**HIBCH (3-hydroxyisobutyryl-CoA hydrolase, mitochondrial) in Gallus gallus [Q5ZJ60]**

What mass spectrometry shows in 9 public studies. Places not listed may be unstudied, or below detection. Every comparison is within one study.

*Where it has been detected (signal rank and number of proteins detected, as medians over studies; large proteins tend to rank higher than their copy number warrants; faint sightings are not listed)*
- liver; no. 530 of 3300 (2 studies, 370 to 680)
- DF-1 cells; no. 630 of 2800 (1 study)
- DF-1 cells (Gallus gallus with Infectious bursal disease virus); no. 700 of 2900 (1 study)
- DT40 cells; no. 1500 of 5100 (2 studies, 1100 to 2000)
- chondrogenic micromass culture; no. 1800 of 5900 (1 study)
- brain; no. 2100 of 6300 (1 study)
- bursa of Fabricius (Gallus gallus with Reticuloendotheliosis virus); no. 2500 of 5600 (1 study)

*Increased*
- day 15 vs day 1 of chondrogenic culture — chondrogenic micromass cultures from chicken embryonic limb bud chondroprogenitor cells — 1.6-fold (n=3)
- day 6 vs day 1 of chondrogenic culture — chondrogenic micromass cultures from chicken embryonic limb bud chondroprogenitor cells — 1.9-fold (n=3)

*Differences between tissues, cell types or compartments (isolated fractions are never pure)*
- migrasomes (trypsin) vs cell body — Gallus gallus embryo cells — 1.9-fold higher (n=2)